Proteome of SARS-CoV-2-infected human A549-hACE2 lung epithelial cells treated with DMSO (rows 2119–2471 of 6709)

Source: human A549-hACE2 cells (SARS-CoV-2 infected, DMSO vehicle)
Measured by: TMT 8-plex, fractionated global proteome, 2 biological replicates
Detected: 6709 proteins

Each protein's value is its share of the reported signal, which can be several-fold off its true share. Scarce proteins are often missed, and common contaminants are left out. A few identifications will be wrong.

BYSL (Bystin): 0.012%; KRI1 (Protein KRI1 homolog): 0.012%; BICD2 (Protein bicaudal D homolog 2): 0.012%; SOD2 (Superoxide dismutase [Mn], mitochondrial): 0.012%; MRPL49 (Large ribosomal subunit protein mL49): 0.012%; NXF1 (Nuclear RNA export factor 1): 0.012%; LBR (Delta(14)-sterol reductase LBR): 0.012%; MRPL47 (Large ribosomal subunit protein uL29m): 0.012%; RALGAPA1 (Ral GTPase-activating protein subunit alpha-1): 0.012%; SMARCA2 (SWI/SNF-related matrix-associated actin-dependent regulator of chromatin subfamily A member 2): 0.012%; DIS3L2 (DIS3-like exonuclease 2): 0.012%; UBR2 (E3 ubiquitin-protein ligase UBR2): 0.012%.
GYG1 (Glycogenin-1): 0.012%; TWF2 (Twinfilin-2): 0.012%; PPIL1 (Peptidyl-prolyl cis-trans isomerase-like 1): 0.012%; ORC3 (Origin recognition complex subunit 3): 0.012%; ACSF3 (Malonate--CoA ligase ACSF3, mitochondrial): 0.012%; RAC1/RAC3/RAC2 (Ras-related C3 botulinum toxin substrate 1): 0.012%; EXOSC8 (Exosome complex component RRP43): 0.012%; NDRG1 (Protein NDRG1): 0.012%; ALDOC (Fructose-bisphosphate aldolase C): 0.012%; MUC5AC (Mucin-5AC): 0.012%; STAMBP (STAM-binding protein): 0.012%; RHOT2 (Mitochondrial Rho GTPase 2): 0.012%.
RFC1 (Replication factor C subunit 1): 0.012%; RPL37A (Large ribosomal subunit protein eL43): 0.012%; 9b (ORF9b protein) from Severe acute respiratory syndrome coronavirus 2: 0.012%; GOLGA1 (Golgin subfamily A member 1): 0.012%; SFXN3 (Sideroflexin-3): 0.012%; MRPL41 (Large ribosomal subunit protein mL41): 0.012%; ARF4 (ADP-ribosylation factor 4): 0.012%; CHD8 (Chromodomain-helicase-DNA-binding protein 8): 0.012%; PCID2 (PCI domain-containing protein 2): 0.012%; ARL1 (ADP-ribosylation factor-like protein 1): 0.012%; SNX27 (Sorting nexin-27): 0.012%; TBL3 (Transducin beta-like protein 3): 0.012%.
VPS18 (Vacuolar protein sorting-associated protein 18 homolog): 0.012%; METTL16 (RNA N(6)-adenosine-methyltransferase METTL16): 0.012%; ORC4 (Origin recognition complex subunit 4): 0.012%; CALCOCO2 (Calcium-binding and coiled-coil domain-containing protein 2): 0.012%; ARPIN (Arpin): 0.012%; HARS2 (Histidine--tRNA ligase, mitochondrial): 0.012%; NCLN (BOS complex subunit NCLN): 0.012%; HAT1 (Histone acetyltransferase type B catalytic subunit): 0.012%; SEC22B (Vesicle-trafficking protein SEC22b): 0.012%; PSME3IP1 (PSME3-interacting protein): 0.012%; FAT1 (Protocadherin Fat 1): 0.012%; GRN (Progranulin): 0.012%.
ITPRID2 (Protein ITPRID2): 0.012%; PPP1R7 (Protein phosphatase 1 regulatory subunit 7): 0.012%; COPS7A (COP9 signalosome complex subunit 7a): 0.012%; UTP18 (U3 small nucleolar RNA-associated protein 18 homolog): 0.012%; AK1 (Adenylate kinase isoenzyme 1): 0.012%; GPC1 (Glypican-1): 0.012%; GORASP2 (Golgi reassembly-stacking protein 2): 0.012%; PXN (Paxillin): 0.012%; NEDD1 (Protein NEDD1): 0.012%; RTF1 (RNA polymerase-associated protein RTF1 homolog): 0.012%; ACAA1 (3-ketoacyl-CoA thiolase, peroxisomal): 0.012%; UBR7 (Putative E3 ubiquitin-protein ligase UBR7): 0.012%.
KIDINS220 (Kinase D-interacting substrate of 220 kDa): 0.012%; NAGK (N-acetyl-D-glucosamine kinase): 0.012%; LZIC (Protein LZIC): 0.012%; CISD1 (CDGSH iron-sulfur domain-containing protein 1): 0.012%; RFC4 (Replication factor C subunit 4): 0.012%; SMC6 (Structural maintenance of chromosomes protein 6): 0.012%; NUDCD2 (NudC domain-containing protein 2): 0.012%; COQ5 (2-methoxy-6-polyprenyl-1,4-benzoquinol methylase, mitochondrial): 0.012%; SMAP (Small acidic protein): 0.012%; EIF1AY (Eukaryotic translation initiation factor 1A, Y-chromosomal): 0.012%; MUC13 (Mucin-13): 0.012%; BAG5 (BAG family molecular chaperone regulator 5): 0.012%.
PPWD1 (Peptidylprolyl isomerase domain and WD repeat-containing protein 1): 0.012%; NCSTN (Nicastrin): 0.012%; GLMN (Glomulin): 0.012%; NUP62 (Nuclear pore glycoprotein p62): 0.012%; MRPS2 (Small ribosomal subunit protein uS2m): 0.012%; MRPS7 (Small ribosomal subunit protein uS7m): 0.012%; ITGA2 (Integrin alpha-2): 0.012%; HCCS (Holocytochrome c-type synthase): 0.012%; PLGRKT (Plasminogen receptor (KT)): 0.012%; CTCF (Transcriptional repressor CTCF): 0.012%; LIG3 (DNA ligase 3): 0.012%; WDR43 (WD repeat-containing protein 43): 0.012%.
DLG5 (Disks large homolog 5): 0.012%; VPS35L (VPS35 endosomal protein-sorting factor-like): 0.012%; SMG8 (Nonsense-mediated mRNA decay factor SMG8): 0.012%; EIF2D (Eukaryotic translation initiation factor 2D): 0.012%; TOMM22 (Mitochondrial import receptor subunit TOM22 homolog): 0.012%; SRPK2 (SRSF protein kinase 2): 0.012%; MRPS27 (Small ribosomal subunit protein mS27): 0.012%; ARGLU1 (Arginine and glutamate-rich protein 1): 0.012%; PDIA5 (Protein disulfide-isomerase A5): 0.012%; TRIP10 (Cdc42-interacting protein 4): 0.012%; DNAJA3 (DnaJ homolog subfamily A member 3, mitochondrial): 0.012%; EHBP1L1 (EH domain-binding protein 1-like protein 1): 0.012%.
QNG1 (Queuosine 5'-phosphate N-glycosylase/hydrolase): 0.012%; STIM1 (Stromal interaction molecule 1): 0.012%; IDH3G (Isocitrate dehydrogenase [NAD] subunit gamma, mitochondrial): 0.012%; AP3M1 (AP-3 complex subunit mu-1): 0.012%; SRGAP1 (SLIT-ROBO Rho GTPase-activating protein 1): 0.012%; SCAMP1 (Secretory carrier-associated membrane protein 1): 0.012%; AKT2 (RAC-beta serine/threonine-protein kinase): 0.012%; LRRFIP2 (Leucine-rich repeat flightless-interacting protein 2): 0.012%; ZC3H11A (Zinc finger CCCH domain-containing protein 11A): 0.012%; DNAAF10 (Dynein axonemal assembly factor 10): 0.012%; DHX38 (Pre-mRNA-splicing factor ATP-dependent RNA helicase PRP16): 0.012%; SEC23B (Protein transport protein Sec23B): 0.012%.
SAP18 (Histone deacetylase complex subunit SAP18): 0.012%; FAM114A2 (Protein FAM114A2): 0.012%; SGTA (Small glutamine-rich tetratricopeptide repeat-containing protein alpha): 0.012%; LAMP2 (Lysosome-associated membrane glycoprotein 2): 0.012%; NUDCD3 (NudC domain-containing protein 3): 0.012%; LGALS3 (Galectin-3): 0.012%; KPNA1 (Importin subunit alpha-5): 0.012%; UBE4B (Ubiquitin conjugation factor E4 B): 0.012%; RICTOR (Rapamycin-insensitive companion of mTOR): 0.012%; CENPF (Centromere protein F): 0.012%; VCPIP1 (Deubiquitinating protein VCPIP1): 0.012%; POLR1E (DNA-directed RNA polymerase I subunit RPA49): 0.012%.
DHX16 (Pre-mRNA-splicing factor ATP-dependent RNA helicase DHX16): 0.012%; TRIP4 (Activating signal cointegrator 1): 0.012%; DUSP23 (Dual specificity protein phosphatase 23): 0.012%; GNAI2 (Guanine nucleotide-binding protein G(i) subunit alpha-2): 0.012%; VPS16 (Vacuolar protein sorting-associated protein 16 homolog): 0.012%; PFKFB2 (6-phosphofructo-2-kinase/fructose-2,6-bisphosphatase 2): 0.012%; CEACAM5 (Cell adhesion molecule CEACAM5): 0.012%; GNAI1 (Guanine nucleotide-binding protein G(i) subunit alpha-1): 0.011%; MPI (Mannose-6-phosphate isomerase): 0.011%; HEXA (Beta-hexosaminidase subunit alpha): 0.011%; PFDN1 (Prefoldin subunit 1): 0.011%; SDCBP (Syntenin-1): 0.011%.
MRRF (Ribosome-recycling factor, mitochondrial): 0.011%; GNG12 (Guanine nucleotide-binding protein G(I)/G(S)/G(O) subunit gamma-12): 0.011%; NOL10 (Nucleolar protein 10): 0.011%; L2HGDH (L-2-hydroxyglutarate dehydrogenase, mitochondrial): 0.011%; STRN3 (Striatin-3): 0.011%; FNBP1L (Formin-binding protein 1-like): 0.011%; PTMS (Parathymosin): 0.011%; ARHGEF10 (Rho guanine nucleotide exchange factor 10): 0.011%; RAVER1 (Ribonucleoprotein PTB-binding 1): 0.011%; IKBKG (NF-kappa-B essential modulator): 0.011%; EXOSC7 (Exosome complex component RRP42): 0.011%; CA2 (Carbonic anhydrase 2): 0.011%.
MMUT (Methylmalonyl-CoA mutase, mitochondrial): 0.011%; CDC16 (Cell division cycle protein 16 homolog): 0.011%; RANBP3 (Ran-binding protein 3): 0.011%; DAP3 (Small ribosomal subunit protein mS29): 0.011%; MAP3K20 (Mitogen-activated protein kinase kinase kinase 20): 0.011%; SAAL1 (Protein SAAL1): 0.011%; VPS51 (Vacuolar protein sorting-associated protein 51 homolog): 0.011%; TTC27 (Tetratricopeptide repeat protein 27): 0.011%; MRPL58 (Large ribosomal subunit protein mL62): 0.011%; STK38 (Serine/threonine-protein kinase 38): 0.011%; COX5A (Cytochrome c oxidase subunit 5A, mitochondrial): 0.011%; BOLA2 (BolA-like protein 2): 0.011%.
GPHN (Gephyrin): 0.011%; PPP3CA (Protein phosphatase 3 catalytic subunit alpha): 0.011%; PLD1 (Phospholipase D1): 0.011%; PLCD3 (1-phosphatidylinositol 4,5-bisphosphate phosphodiesterase delta-3): 0.011%; UFM1 (Ubiquitin-fold modifier 1): 0.011%; GATD3 (Glutamine amidotransferase-like class 1 domain-containing protein 3, mitochondrial): 0.011%; GRPEL1 (GrpE protein homolog 1, mitochondrial): 0.011%; TOM1L1 (TOM1-like protein 1): 0.011%; TECR (Very-long-chain enoyl-CoA reductase): 0.011%; NHERF2 (Na(+)/H(+) exchange regulatory cofactor NHE-RF2): 0.011%; IFT27 (Intraflagellar transport protein 27 homolog): 0.011%; HEXIM1 (Protein HEXIM1): 0.011%.
DDX20 (Probable ATP-dependent RNA helicase DDX20): 0.011%; FOXK1 (Forkhead box protein K1): 0.011%; PTER (N-acetyltaurine hydrolase): 0.011%; ZRANB2 (Zinc finger Ran-binding domain-containing protein 2): 0.011%; AGO2 (Protein argonaute-2): 0.011%; ITSN2 (Intersectin-2): 0.011%; ERLEC1 (Endoplasmic reticulum lectin 1): 0.011%; LUC7L (Putative RNA-binding protein Luc7-like 1): 0.011%; ATP6V1D (V-type proton ATPase subunit D): 0.011%; IRGQ (Immunity-related GTPase family Q protein): 0.011%; GRAMD1A (Protein Aster-A): 0.011%; RBM15 (RNA-binding protein 15): 0.011%.
EMC7 (Endoplasmic reticulum membrane protein complex subunit 7): 0.011%; CHCHD4 (Mitochondrial intermembrane space import and assembly protein 40): 0.011%; MYO9B (Unconventional myosin-IXb): 0.011%; MBNL1 (Muscleblind-like protein 1): 0.011%; MRTFB (Myocardin-related transcription factor B): 0.011%; SVIL (Supervillin): 0.011%; RNMT (mRNA cap guanine-N(7) methyltransferase): 0.011%; EWSR1 (RNA-binding protein EWS): 0.011%; ARL3 (ADP-ribosylation factor-like protein 3): 0.011%; PPIH (Peptidyl-prolyl cis-trans isomerase H): 0.011%; HECTD3 (E3 ubiquitin-protein ligase HECTD3): 0.011%; AGK (Acylglycerol kinase, mitochondrial): 0.011%.
CXADR (Coxsackievirus and adenovirus receptor): 0.011%; BAG3 (BAG family molecular chaperone regulator 3): 0.011%; PHKA1 (Phosphorylase b kinase regulatory subunit alpha, skeletal muscle isoform): 0.011%; METTL13 (eEF1A lysine and N-terminal methyltransferase): 0.011%; CDC23 (Cell division cycle protein 23 homolog): 0.011%; PHF5A (PHD finger-like domain-containing protein 5A): 0.011%; DHRS3 (Short-chain dehydrogenase/reductase 3): 0.011%; UBE3A (Ubiquitin-protein ligase E3A): 0.011%; MRPL3 (Large ribosomal subunit protein uL3m): 0.011%; BTAF1 (TATA-binding protein-associated factor 172): 0.011%; SLC25A12 (Electrogenic aspartate/glutamate antiporter SLC25A12, mitochondrial): 0.011%; PPP1R14B (Protein phosphatase 1 regulatory subunit 14B): 0.011%.
PHF3 (PHD finger protein 3): 0.011%; ISCU (Iron-sulfur cluster assembly enzyme ISCU): 0.011%; NOP16 (Nucleolar protein 16): 0.011%; HMGCL (Hydroxymethylglutaryl-CoA lyase, mitochondrial): 0.011%; S100A13 (Protein S100-A13): 0.011%; CHTOP (Chromatin target of PRMT1 protein): 0.011%; NRP1 (Neuropilin-1): 0.011%; GLB1 (Beta-galactosidase): 0.011%; NDUFA11 (NADH dehydrogenase [ubiquinone] 1 alpha subcomplex subunit 11): 0.011%; SLC12A4 (Solute carrier family 12 member 4): 0.011%; NEDD8-MDP1 (Magnesium-dependent phosphatase 1): 0.011%; JAK1 (Tyrosine-protein kinase JAK1): 0.011%.
PRORP (Mitochondrial ribonuclease P catalytic subunit): 0.011%; CHMP2B (Charged multivesicular body protein 2b): 0.011%; MED17 (Mediator of RNA polymerase II transcription subunit 17): 0.011%; DNAJC3 (DnaJ homolog subfamily C member 3): 0.011%; MVK (Mevalonate kinase): 0.011%; FAM91A1 (Protein FAM91A1): 0.011%; TIGAR (Fructose-2,6-bisphosphatase TIGAR): 0.011%; POLD3 (DNA polymerase delta subunit 3): 0.011%; COQ9 (Ubiquinone biosynthesis protein COQ9, mitochondrial): 0.011%; SCCPDH (Saccharopine dehydrogenase-like oxidoreductase): 0.011%; MFF (Mitochondrial fission factor): 0.011%; UPP1 (Uridine phosphorylase 1): 0.011%.
AAAS (Aladin): 0.011%; NQO2 (Ribosyldihydronicotinamide dehydrogenase [quinone]): 0.011%; SMOC1 (SPARC-related modular calcium-binding protein 1): 0.011%; ADD2 (Beta-adducin): 0.011%; DNAJC10 (DnaJ homolog subfamily C member 10): 0.011%; CIAO1 (Probable cytosolic iron-sulfur protein assembly protein CIAO1): 0.011%; NMI (N-myc-interactor): 0.011%; NDUFA8 (NADH dehydrogenase [ubiquinone] 1 alpha subcomplex subunit 8): 0.011%; CDK5 (Cyclin-dependent kinase 5): 0.011%; HINT2 (Adenosine 5'-monophosphoramidase HINT2): 0.011%; RPRD1B (Regulation of nuclear pre-mRNA domain-containing protein 1B): 0.011%; PUS1 (Pseudouridylate synthase 1 homolog): 0.011%.
SEC24B (Protein transport protein Sec24B): 0.011%; MRPS10 (Small ribosomal subunit protein uS10m): 0.011%; AMIGO2 (Amphoterin-induced protein 2): 0.011%; IWS1 (Protein IWS1 homolog): 0.011%; MMAB (Corrinoid adenosyltransferase MMAB): 0.011%; CNOT3 (CCR4-NOT transcription complex subunit 3): 0.011%; EXOSC3 (Exosome complex component RRP40): 0.011%; NIPSNAP1 (Protein NipSnap homolog 1): 0.011%; DNMBP (Dynamin-binding protein): 0.011%; MAGOHB (Protein mago nashi homolog 2): 0.011%; DHX37 (Probable ATP-dependent RNA helicase DHX37): 0.011%; AKAP1 (A-kinase anchor protein 1, mitochondrial): 0.011%.
HTT (Huntingtin): 0.011%; UTP4 (U3 small nucleolar RNA-associated protein 4 homolog): 0.011%; SEC61A1 (Protein transport protein Sec61 subunit alpha isoform 1): 0.011%; CZIB (CXXC motif containing zinc binding protein): 0.011%; VPS33A (Vacuolar protein sorting-associated protein 33A): 0.011%; U2AF1 (Splicing factor U2AF 35 kDa subunit): 0.011%; LAMP1 (Lysosome-associated membrane glycoprotein 1): 0.011%; CAV1 (Caveolin-1): 0.011%; MTX1 (Metaxin-1): 0.011%; PTGR2 (Prostaglandin reductase 2): 0.011%; FERMT1 (Fermitin family homolog 1): 0.011%; GINS3 (DNA replication complex GINS protein PSF3): 0.011%.
CSTF2 (Cleavage stimulation factor subunit 2): 0.011%; PIK3C3 (Phosphatidylinositol 3-kinase catalytic subunit type 3): 0.011%; RBM3 (RNA-binding protein 3): 0.011%; MAP1S (Microtubule-associated protein 1S): 0.011%; CENPB (Major centromere autoantigen B): 0.011%; ARHGEF2 (Rho guanine nucleotide exchange factor 2): 0.011%; RPRD2 (Regulation of nuclear pre-mRNA domain-containing protein 2): 0.011%; POF1B (Protein POF1B): 0.011%; MRPL13 (Large ribosomal subunit protein uL13m): 0.011%; MFN1 (Mitofusin-1): 0.011%; TERF2IP (Telomeric repeat-binding factor 2-interacting protein 1): 0.011%; NUDT9 (ADP-ribose pyrophosphatase, mitochondrial): 0.011%.
WDR5 (WD repeat-containing protein 5): 0.011%; RABEP1 (Rab GTPase-binding effector protein 1): 0.011%; CAPG (Macrophage-capping protein): 0.011%; FAHD2A/FAHD2B (Oxaloacetate tautomerase FAHD2A, mitochondrial): 0.011%; OSBPL8 (Oxysterol-binding protein-related protein 8): 0.011%; CDK6 (Cyclin-dependent kinase 6): 0.011%; SRSF10 (Serine/arginine-rich splicing factor 10): 0.011%; PTRH2 (Peptidyl-tRNA hydrolase 2, mitochondrial): 0.011%; HAGH (Hydroxyacylglutathione hydrolase, mitochondrial): 0.011%; GNL1 (Guanine nucleotide-binding protein-like 1): 0.011%; CENPV (Centromere protein V): 0.011%; AATF (Protein AATF): 0.011%.
POLDIP2 (Polymerase delta-interacting protein 2): 0.011%; EMC2 (ER membrane protein complex subunit 2): 0.011%; CRTAP (Cartilage-associated protein): 0.011%; LDLR (Low-density lipoprotein receptor): 0.011%; RBBP5 (Retinoblastoma-binding protein 5): 0.011%; CCDC124 (Coiled-coil domain-containing protein 124): 0.011%; SRSF11 (Serine/arginine-rich splicing factor 11): 0.011%; CNOT10 (CCR4-NOT transcription complex subunit 10): 0.011%; NUP37 (Nucleoporin Nup37): 0.011%; SCYL2 (SCY1-like protein 2): 0.011%; NAPG (Gamma-soluble NSF attachment protein): 0.011%; NTPCR (Cancer-related nucleoside-triphosphatase): 0.01%.
MAD1L1 (Mitotic spindle assembly checkpoint protein MAD1): 0.01%; DUSP3 (Dual specificity protein phosphatase 3): 0.01%; NVL (Nuclear valosin-containing protein-like): 0.01%; HRAS (GTPase HRas): 0.01%; REXO2 (Oligoribonuclease, mitochondrial): 0.01%; CRIP2 (Cysteine-rich protein 2): 0.01%; HMGB2 (High mobility group protein B2): 0.01%; CA12 (Carbonic anhydrase 12): 0.01%; HMGN1 (Non-histone chromosomal protein HMG-14): 0.01%; RPL7L1 (Ribosomal protein uL30-like): 0.01%; EEFSEC (Selenocysteine-specific elongation factor): 0.01%; H1-0 (Histone H1.0): 0.01%.
BPNT2 (Golgi-resident adenosine 3',5'-bisphosphate 3'-phosphatase): 0.01%; NUP58 (Nucleoporin p58/p45): 0.01%; NOSIP (Nitric oxide synthase-interacting protein): 0.01%; ZNF185 (Zinc finger protein 185): 0.01%; SLC25A22 (Mitochondrial glutamate carrier 1): 0.01%; PIN1 (Peptidyl-prolyl cis-trans isomerase NIMA-interacting 1): 0.01%; SARG (Specifically androgen-regulated gene protein): 0.01%; TMED4 (Transmembrane emp24 domain-containing protein 4): 0.01%; COX7A2 (Cytochrome c oxidase subunit 7A2, mitochondrial): 0.01%; M6PR (Cation-dependent mannose-6-phosphate receptor): 0.01%; ABHD14B (Putative protein-lysine deacylase ABHD14B): 0.01%; SPCS2 (Signal peptidase complex subunit 2): 0.01%.
DICER1 (Endoribonuclease Dicer): 0.01%; TM9SF4 (Transmembrane 9 superfamily member 4): 0.01%; PBXIP1 (Pre-B-cell leukemia transcription factor-interacting protein 1): 0.01%; NFS1 (Cysteine desulfurase): 0.01%; ARSL (Arylsulfatase L): 0.01%; GMPR2 (GMP reductase 2): 0.01%; ELMOD2 (ELMO domain-containing protein 2): 0.01%; ARFGAP1 (ADP-ribosylation factor GTPase-activating protein 1): 0.01%; DNAJC1 (DnaJ homolog subfamily C member 1): 0.01%; DIAPH2 (Protein diaphanous homolog 2): 0.01%; QSOX2 (Sulfhydryl oxidase 2): 0.01%; MAP2K4 (Dual specificity mitogen-activated protein kinase kinase 4): 0.01%.
TMEM43 (Transmembrane protein 43): 0.01%; ERGIC3 (Endoplasmic reticulum-Golgi intermediate compartment protein 3): 0.01%; ACYP1 (Acylphosphatase-1): 0.01%; EMG1 (Ribosomal RNA small subunit methyltransferase NEP1): 0.01%; SUMF2 (Inactive C-alpha-formylglycine-generating enzyme 2): 0.01%; ZMYM4 (Zinc finger MYM-type protein 4): 0.01%; CARS2 (Probable cysteine--tRNA ligase, mitochondrial): 0.01%; ISOC1 (Isochorismatase domain-containing protein 1): 0.01%; SPINT2 (Kunitz-type protease inhibitor 2): 0.01%; FAM98A (Protein FAM98A): 0.01%; TELO2 (Telomere length regulation protein TEL2 homolog): 0.01%; ORC2 (Origin recognition complex subunit 2): 0.01%.
FKBP8 (Peptidyl-prolyl cis-trans isomerase FKBP8): 0.01%; WASH3P/WASH2P/WASHC1/… (Putative WAS protein family homolog 3): 0.01%; SPART (Spartin): 0.01%; GFPT2 (Glutamine--fructose-6-phosphate aminotransferase [isomerizing] 2): 0.01%; HEATR5B (HEAT repeat-containing protein 5B): 0.01%.